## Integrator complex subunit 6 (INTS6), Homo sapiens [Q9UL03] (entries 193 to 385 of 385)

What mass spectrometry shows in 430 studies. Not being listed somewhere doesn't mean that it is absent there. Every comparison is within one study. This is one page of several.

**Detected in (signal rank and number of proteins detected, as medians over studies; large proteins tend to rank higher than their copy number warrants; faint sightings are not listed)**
  A549-ACE2 cells (Homo sapiens with Severe acute respiratory syndrome coronavirus 2); no. 3600 of 6300 (1 study)
  SKM-1 cells; no. 3500 of 6000 (1 study)
  stem cell-derived islets; no. 3100 of 4700 (1 study)
  OECM-1 cells; no. 3800 of 6700 (1 study)
  organotypic epidermis; no. 3800 of 6700 (1 study)
  PANC-1 cells; no. 4200 of 8500 (2 studies, 3400 to 5100)
  hepatocytes; no. 3300 of 5200 (1 study)
  CD4+ CAR-T cells; no. 3300 of 5100 (1 study)
  BT-474 cells; no. 3600 of 6100 (3 studies, 1900 to 4100)
  Mono-Mac-6 cells; no. 3600 of 6000 (1 study)
  NIH:OVCAR-3 cells; no. 3300 of 4900 (1 study)
  MV4-11 cells; no. 3900 of 7000 (4 studies, 3300 to 4600)
  pleura; no. 3500 of 5500 (1 study)
  HEL92.1.7 cells; no. 3500 of 5800 (1 study)
  A549-ACE2 cells; no. 3700 of 6300 (1 study)
  MDA-MB-468 cells; no. 3800 of 6700 (3 studies, 2300 to 3900)
  mesenchymal stem cells; no. 3900 of 6900 (2 studies, 3500 to 4200)
  iPSC-derived neuronal cells; no. 4100 of 7600 (1 study)
  bronchial epithelial cells (Homo sapiens with Severe acute respiratory syndrome coronavirus 2); no. 3400 of 5400 (1 study)
  KBM-7 cells; no. 4100 of 7500 (1 study)
  SD-1 cells; no. 3500 of 5700 (1 study)
  LNCaP cells; no. 3700 of 6300 (3 studies, 2700 to 4000)
  A549-hACE2 cells (Homo sapiens with Severe acute respiratory syndrome coronavirus 2); no. 3800 of 6700 (1 study)
  HFF-1 cells (Homo sapiens with Human betaherpesvirus 5); no. 3400 of 5100 (1 study)
  KG-1 cells; no. 3700 of 6000 (1 study)
  midbrain organoids; no. 3700 of 6300 (1 study)
  K562 cells; no. 4000 of 7300 (11 studies, middle half 3200 to 4600)
  Hs 578T cells; no. 3500 of 5500 (1 study)
  MOLT-4 cells; no. 3500 of 5600 (2 studies, 3000 to 4000)
  MDA-MB-231 cells; no. 3900 of 6800 (10 studies, middle half 3800 to 4500)
  A549-hACE2 cells; no. 3900 of 6700 (1 study)
  low-grade serous ovarian carcinoma cell lines; no. 3500 of 5500 (1 study)
  RD cells; no. 4200 of 7700 (2 studies, 3400 to 5000)
  HAP1 cells; no. 4000 of 7200 (8 studies, middle half 2900 to 4100)
  Ewing sarcoma cells; no. 4100 of 7300 (1 study)
  293T cells; no. 4100 of 7600 (1 study)
  iPSC-derived astrocytes (Homo sapiens with JC polyomavirus); no. 4200 of 7600 (1 study)
  MCF10A cells; no. 4100 of 7200 (5 studies, 1800 to 5000)
  peripheral blood leukemia cells; no. 3600 of 5600 (3 studies, 3100 to 3600)
  MRC-5 cells (Homo sapiens with Simian adenovirus Y25 with Severe acute respiratory syndrome coronavirus 2); no. 3700 of 5900 (1 study)
  293T cells (Homo sapiens with Severe acute respiratory syndrome coronavirus 2); no. 4200 of 7600 (1 study)
  PC-3 cells; no. 4200 of 7600 (3 studies, 3400 to 4800)
  lung; no. 4800 of 9800 (2 studies, 3900 to 5600)
  SW1990 cells; no. 4100 of 7000 (1 study)
  MAST109 cells; no. 4600 of 8700 (1 study)
  iPSC-derived cardiac cells; no. 4000 of 6800 (1 study)
  patient-derived tumoroids; no. 4000 of 6600 (1 study)
  GAMG cells; no. 4200 of 7400 (1 study)
  dermal microvascular endothelial cells; no. 4000 of 6700 (2 studies, 3700 to 4400)
  H460 cells; no. 4000 of 6500 (1 study)
  KM12L4a cells; no. 3700 of 5600 (1 study)
  Mast97 cells; no. 4600 of 8700 (1 study)
  ovarian clear cell carcinoma cells; no. 3900 of 6100 (1 study)
  peripheral blood mononuclear cells; no. 3900 of 6100 (4 studies, 3300 to 4300)
  medulloblastoma; no. 4400 of 7700 (2 studies, 3900 to 4900)
  hepatic stellate cells; no. 4000 of 6400 (1 study)
  glioblastoma cells; no. 4200 of 7200 (1 study)
  RCC4 cells; no. 4000 of 6300 (1 study)
  LPS141 cells; no. 4500 of 8200 (1 study)
  MRC-5 cells; no. 3800 of 5900 (1 study)
  HEK293T cells; no. 4300 of 7300 (16 studies, middle half 3900 to 4700)
  A673 cells; no. 3800 of 5900 (2 studies, 3600 to 4100)
  peripheral blood AML blasts; no. 3700 of 5500 (1 study)
  placenta barrier model; no. 4200 of 7000 (1 study)
  naive T cells; no. 3700 of 5400 (1 study)
  cerebral organoids; no. 3800 of 5800 (2 studies, 3100 to 4500)
  valve interstitial cells; no. 4400 of 7600 (1 study)
  BLM cells; no. 4400 of 7700 (1 study)
  HepG2 cells; no. 4500 of 7800 (12 studies, middle half 3500 to 5000)
  cholangiocytes; no. 4400 of 7500 (1 study)
  HFF-1 cells; no. 4300 of 7200 (2 studies, 3300 to 5200)
  exocrine pancreas; no. 4200 of 6700 (1 study)
  HMy2.C1R cells; no. 4500 of 7700 (1 study)
  foreskin fibroblasts; no. 4300 of 7200 (1 study)
  U2OS cells; no. 4400 of 7500 (8 studies, middle half 4200 to 5200)
  HaCaT cells (Homo sapiens with Human alphaherpesvirus 1); no. 3900 of 5800 (1 study)
  MFM223 and MDA-MB-231 cells; no. 4300 of 6900 (1 study)
  ovarian tumor; no. 4400 of 7300 (1 study)
  Flp-In 293 cells; no. 4500 of 7700 (1 study)
  HT-29 cells; no. 4900 of 9100 (3 studies, 650 to 5000)
  cardiac organoids; no. 4200 of 6600 (1 study)
  pericytes; no. 4200 of 6500 (1 study)
  induced neurons; no. 4500 of 7600 (3 studies, 2300 to 5300)
  kidney cortex; no. 4100 of 6200 (1 study)
  A2780 cells; no. 4500 of 7600 (2 studies, 4400 to 4600)
  pancreas; no. 4100 of 6200 (1 study)
  MD55A3 cells; no. 4600 of 7700 (1 study)
  HCCLM3 cells; no. 4000 of 5800 (1 study)
  HMC3 cells; no. 4700 of 8100 (2 studies, 4700 to 4800)
  trophectoderm-like cells; no. 4900 of 8600 (1 study)
  lung adenocarcinoma cells; no. 4500 of 7100 (2 studies, 3000 to 5900)
  HPAC cells; no. 4200 of 6100 (1 study)
  KM12C cells; no. 4400 of 6800 (1 study)
  IMR-90 cells; no. 4600 of 7500 (1 study)
  pancreatic neuroendocrine neoplasm; no. 4500 of 7000 (1 study)
  kidney; no. 4300 of 6400 (1 study)
  endothelial colony forming cells; no. 4900 of 8300 (1 study)
  exocrine pancreas parenchyma; no. 4100 of 5900 (1 study)
  melanoma cells; no. 4600 of 7400 (1 study)
  medulloblastoma tumor; no. 4900 of 8300 (1 study)
  brain; no. 4300 of 6300 (1 study)
  HUVEC; no. 4400 of 6500 (3 studies, 3900 to 4600)
  DLD-1 cells; no. 5100 of 8900 (3 studies, 4300 to 5400)
  pericytes (Homo sapiens with Severe acute respiratory syndrome coronavirus 2); no. 4400 of 6500 (1 study)
  colon cancer cells; no. 4300 of 6100 (1 study)
  pancreatic islets; no. 4600 of 6900 (1 study)
  pericytes (Homo sapiens with Human immunodeficiency virus 1 with Severe acute respiratory syndrome coronavirus 2); no. 4400 of 6500 (1 study)
  KM12SM cells; no. 4500 of 6700 (1 study)
  transplanted colon organoids; no. 4600 of 6700 (1 study)
  mesangial cells; no. 4600 of 6800 (1 study)
  breast tumor; no. 4600 of 6700 (1 study)
  kidney tubulointerstitium; no. 4700 of 6800 (1 study)
  skin organoid epidermis; no. 4800 of 7100 (1 study)
  NCI-H1975 cells; no. 5100 of 7900 (1 study)
  Calu-3 cells (Homo sapiens with Severe acute respiratory syndrome coronavirus 2); no. 4900 of 7400 (1 study)
  WM239A cells; no. 5000 of 7200 (1 study)
  head and neck squamous cell carcinoma tumor; no. 5900 of 9200 (1 study)
  HEK293 Flp-In cells; no. 5700 of 8400 (1 study)
  iPSC-derived dopaminergic neurons; no. 5900 of 8800 (1 study)
  colorectal tumor; no. 6400 of 10000 (1 study)

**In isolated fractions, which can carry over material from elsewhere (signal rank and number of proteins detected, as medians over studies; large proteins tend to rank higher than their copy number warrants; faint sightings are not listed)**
  RPE1 cells, chromatin; no. 680 of 4600 (1 study)
  Huh7 cells, nucleus; no. 710 of 4200 (1 study)
  HCT116 cells, nucleus; no. 530 of 2300 (1 study)
  fibroblasts, nucleus (Homo sapiens with Murine respirovirus); no. 1000 of 6600 (1 study)
  virions (Zaire ebolavirus with Homo sapiens); no. 820 of 3300 (1 study)
  ASC52telo cells, extracellular vesicles; no. 870 of 3700 (1 study)
  fibroblasts, nucleus; no. 1200 of 6600 (1 study)
  foreskin fibroblasts, nucleus; no. 1300 of 4500 (1 study)
  HEK293 cells, chromatin; no. 1300 of 4500 (1 study)

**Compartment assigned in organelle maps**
  nucleus; U2OS cells, NCI-H1568 cells, NCI-H727 cells, Flp-In 293 cells, liver, HEK293 cells, SGBS adipocytes, iNeurons
  high-density nucleosol, including ribosome; HCC827 cells, MCF7 cells, U251 cells

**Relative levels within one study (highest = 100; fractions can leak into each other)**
  KYSE-270 cells 100, SU.86.86 cells 68, TT cells 60, COR-L24 cells 49
  HCT116 cells 100, HEK293T cells 74, RPE1 cells 65, U2OS cells 56
  MCF7 cells 100, Jurkat cells 98, SK-MEL-147 cells 83, A431 cells 80, down to NCI-H1975 cells 45
  AsPC-1 cells 100, Panc 10.05 cells 98, MIA PaCa-2 cells 85, SW1990 cells 49, down to PANC-1 cells 34
  fractions of neural stem cells: nucleus 100, whole 42, cytosol 31

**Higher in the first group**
  EBV infection (14 days) vs uninfected, in primary B cells isolated from human peripheral blood and cultured: 1.3× (n=3)
  triple-negative breast tumor vs matched adjacent non-tumor tissue, in surgically resected breast tissue from patients with triple-negative breast cancer: 1.8× (n=9)
  CSC-enriched spheroids in serum-free 3D culture vs adherent parental cells in serum-containing medium, in human HCT116 colorectal cancer cells: 8× (n=3)
  heat shock vs control, in crude chromatin fraction of human HEK293 cells: 2.9× (n=3)
  heat shock followed by recovery vs control, in crude chromatin fraction of human HEK293 cells: 2.7× (n=3)
  HCMV infection (72 h) vs mock, in wild-type cells, in human HFF-1 foreskin fibroblasts: 1.5× (n=4)
  iPSC 201B7 vs parental dermal fibroblasts, in human induced pluripotent stem cells 201B7 vs human dermal fibroblasts HDF1388 in culture: 2.3× (n=3)
  day 7 of differentiation vs day 0 iPSCs, in human Ff-I01 iPSCs differentiated into hepatocyte-like cells in 2D culture: 1.4× (n=3)
  day 9 of differentiation vs day 0 iPSCs, in human Ff-I01 iPSCs differentiated into hepatocyte-like cells in 2D culture: 1.5× (n=3)
  day 11 of differentiation vs day 0 iPSCs, in human Ff-I01 iPSCs differentiated into hepatocyte-like cells in 2D culture: 1.4× (n=3)
  day 17 of differentiation vs day 0 iPSCs, in human Ff-I01 iPSCs differentiated into hepatocyte-like cells in 2D culture: 1.7× (n=2)
  differentiated vs undifferentiated, wild type, in human SH-SY5Y neuroblastoma cells: 2× (n=3)
  SW620 vs SW480 cells, in human SW620 colorectal adenocarcinoma cells vs human SW480 colorectal adenocarcinoma cells: 1.4× (n=3)
  H2O2 (5 min) vs untreated, in chromatin fraction of human U2OS cells: 2× (n=4)
  H2O2 (20 min) vs untreated, in chromatin fraction of human U2OS cells: 2.3× (n=4)
  TBXT-inhibiting DARPin D4 vs control DARPin E3_5, both with non-targeting sgRNA, in human UM-Chor1 chordoma cells expressing Cas9: 1.5× (n=3)
  TA shRNA knockdown vs no knockdown, both with doxycycline for 9 days, in human WaGa Merkel cell carcinoma cells: 1.5× (n=3)

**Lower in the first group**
  thalidomide-degrader-resistant vs parental, in human A1847 ovarian cancer cells: 1.6× (n=4)
  cortical organoids (IDMA medium) vs undifferentiated iPSCs, in 10-week cortical organoids differentiated from human induced pluripotent stem cells vs human induced pluripotent stem cells (UCLiOO017-A-1 line): 30× (n=3)
  TIMMDC1 knockout vs wild type, in human HEK293T cells: 1.7× (n=3)
  DMAG-17 (3 days) vs untreated, in proliferative early-passage human IMR90 lung fibroblasts: 2.1× (n=3)
  day 8 vs day 0 of neuronal differentiation, in H9 human embryonic stem cells differentiating into induced neurons by NGN2 induction: 1.4× (n=2)
  day 10 vs day 0 of neuronal differentiation, in H9 human embryonic stem cells differentiating into induced neurons by NGN2 induction: 1.8× (n=2)
  day 12 vs day 0 of neuronal differentiation, in H9 human embryonic stem cells differentiating into induced neurons by NGN2 induction: 1.5× (n=2)
  day 60 vs day 5 of maturation, wild type, in human iPSC-derived cardiomyocytes: 3.2× (n=3)
  day 60 vs day 5 of maturation, cTnC D65A mutant, in human iPSC-derived cardiomyocytes: 4× (n=3)
  day 10 of neuronal differentiation vs undifferentiated iPSCs, in human KOLF2.1J iPSCs differentiated into neurons in culture: 2.2× (n=5)
  day 14 of neuronal differentiation vs undifferentiated iPSCs, in human KOLF2.1J iPSCs differentiated into neurons in culture: 2.6× (n=5)
  day 21 of neuronal differentiation vs undifferentiated iPSCs, in human KOLF2.1J iPSCs differentiated into neurons in culture: 2.3× (n=5)
  day 28 of neuronal differentiation vs undifferentiated iPSCs, in human KOLF2.1J iPSCs differentiated into neurons in culture: 2.6× (n=5)
  long-term estrogen-deprived (LTED) vs parental, both serum-starved and unstimulated, in human MCF7 breast cancer cells: 1.7× (n=3)
  tamoxifen-resistant (TAMR) vs parental, both serum-starved and unstimulated, in human MCF7 breast cancer cells: 1.9× (n=3)
  tamoxifen-resistant (TAMR) cells with 4-hydroxytamoxifen vs parental cells in normal medium, in human MCF7 breast cancer cells: 1.6× (n=3)
  radioresistant vs parental (radiosensitive), in human MDA-MB-231 triple-negative breast cancer cells: 2.1× (n=3)
  day 8 vs day 0 of neuronal induction, 2D culture, in human ReNcell neural stem cells differentiated into neurons: 1.3× (n=2)
  day 18 vs day 0 of neuronal induction, 2D culture, in human ReNcell neural stem cells differentiated into neurons: 1.5× (n=2)
  MZ1-resistant vs parental, in human SUM159 breast cancer cells: 1.6× (n=4)
  aging vs control, in human WI-38 fibroblast cells: 1.7×

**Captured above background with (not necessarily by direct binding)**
  INTS10 pull-down vs GFP control, in tandem affinity purifications from human HEK Flp-In cells: quantified only in INTS10 bait (n=4)
  H1.2 pull-down vs empty beads, in Strep-Tactin pull-downs from human HEK293T cell lysate: 19× (n=3)
  nucleosome pull-down vs empty beads, in streptavidin-bead pull-downs from human HEK293T cell lysate: 14× (n=3)
  chromatosome (unmodified H1.2) pull-down vs empty beads, in streptavidin-bead pull-downs from human HEK293T cell lysate: 13× (n=3)
  ARNTL pull-down vs IgG, cells in FBS, in RIME pull-downs from human LNCaP prostate cancer cells: quantified only in ARNTL FBS (n=4)
  HA-RPB3 pull-down vs untagged control pull-down, in anti-HA pull-downs of the chromatin fraction from human U2OS SPT6-AID cells: quantified only in HA-RPB3 control (n=3)
  YFP-PML pull-down vs wild-type control pull-down, both untreated, in anti-GFP nanobody pull-downs from nuclear extracts of human U2OS cells: 3× (n=4)
  YFP-PML pull-down vs wild-type control pull-down, both treated with 1 uM arsenic for 2 h, in anti-GFP nanobody pull-downs from nuclear extracts of human U2OS cells: 3.4× (n=4)
  TurboID-TAp53β pull-down vs TurboID alone, in streptavidin pull-downs from human U2OS Flp-In T-REx cells expressing TurboID fusions, induced with tetracycline for 24 h: 3.8× (n=3)

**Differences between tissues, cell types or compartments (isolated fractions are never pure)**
  nucleus vs cytosol, resting cells, in Homo sapiens CD4+ T cells: 8.3× higher (n=3)
  fibroblasts vs iPSCs, in Homo sapiens: 1.4× lower (n=3)
  nuclear vs cytoplasmic fraction, mock-infected, in Homo sapiens foreskin fibroblasts: quantified only in Nucleus mock (n=3)
  nuclear fraction vs cytoplasmic fraction, in Homo sapiens HEK293F cells: quantified only in nucleus input (n=4)
  HUVECs vs iPSCs, in Homo sapiens: 2.8× lower (n=3)
  nucleus vs whole cell input, in human neural stem cells: 2.4× higher (n=4)
  nucleus vs cytosol, in human neural stem cells: 3.2× higher (n=4)

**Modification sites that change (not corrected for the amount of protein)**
  S804 phosphorylation (Q9UL03): 30 min anti-IgM stimulation vs unstimulated, both with DMSO solvent, in human BL-2 Burkitt lymphoma cells: 1.8× higher (n=2)
  S804 phosphorylation (Q9UL03): vvDD-IL2 vaccinia virus infection vs mock, in human PANC-1 pancreatic carcinoma cells: 1.4× higher (n=4)
  S804 phosphorylation (Q9UL03): okadaic acid vs untreated, in human retinal pigment epithelial cells: 1.3× higher (n=3)